**JCHAIN – Joining chain of multimeric IgA and IgM, Sus scrofa**

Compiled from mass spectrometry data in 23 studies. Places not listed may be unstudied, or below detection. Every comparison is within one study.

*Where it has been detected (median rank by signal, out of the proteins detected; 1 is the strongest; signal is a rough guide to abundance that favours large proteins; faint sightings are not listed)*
proximal colon | rank 45 of 3500 (1 study)
cecum | rank 52 of 3500 (1 study)
ileum | rank 78 of 3300 (1 study)
blood plasma | rank 44 of 1000 (1 study)
blood serum | rank 59 of 320 (1 study)
lung | rank 240 of 4600 (1 study)
ileal contents | rank 76 of 270 (1 study)
duodenum | rank 270 of 3500 (1 study)
distal colon | rank 390 of 3200 (1 study)
cerebrospinal fluid | rank 200 of 740 (1 study)
glomerulus | rank 340 of 1400 (1 study)
lung upper lobe | rank 550 of 2900 (1 study)
vocal fold | rank 440 of 1600 (1 study)
lung lower lobe | rank 750 of 3200 (1 study)
lung | rank 890 of 4200 (2 studies, 650 to 1100)
stomach pylorus | rank 780 of 3000 (1 study)
fermented sausage (Sus scrofa with Lactococcus lactis) | rank 760 of 1900 (1 study)
small intestine submucosa | rank 780 of 1300 (1 study)
jejunum | rank 1300 of 3500 (1 study)
liver | rank 1800 of 5600 (1 study)
pancreas | rank 2300 of 6500 (2 studies, 1800 to 2900)
endometrium | rank 2700 of 5100 (1 study)
longissimus dorsi muscle | rank 2700 of 5100 (1 study)

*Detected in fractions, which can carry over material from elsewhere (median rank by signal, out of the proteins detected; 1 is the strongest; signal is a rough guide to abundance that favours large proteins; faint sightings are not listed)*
blood plasma, depleted of abundant proteins | rank 100 of 1100 (1 study)
seminal plasma, extracellular vesicles | rank 220 of 1500 (2 studies, 140 to 310)
gastric parietal cells, tubulovesicles | rank 650 of 2400 (1 study)

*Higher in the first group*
longissimus dorsi muscle of large-body Lijiang pigs | 6 months vs 0 months old, large-body Lijiang pigs | 4.8-fold (n=3)
skeletal muscle (tibialis cranialis) of 3.5-month-old pigs | Duchenne muscular dystrophy model (DMD exon 52 deletion) vs wild type | 2.3-fold (n=3)

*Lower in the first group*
albumin-depleted blood plasma of male Göttingen minipigs | 10 days after 2.1 Gy total body irradiation vs before irradiation | 2.1-fold (n=16)
albumin-depleted blood plasma of female Göttingen minipigs | 10 days after 2.1 Gy total body irradiation vs before irradiation | 1.8-fold (n=11)

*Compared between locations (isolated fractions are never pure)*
gastrointestinal mucus of adult pig | jejunum vs proximal colon | 1.3-fold lower (n=3)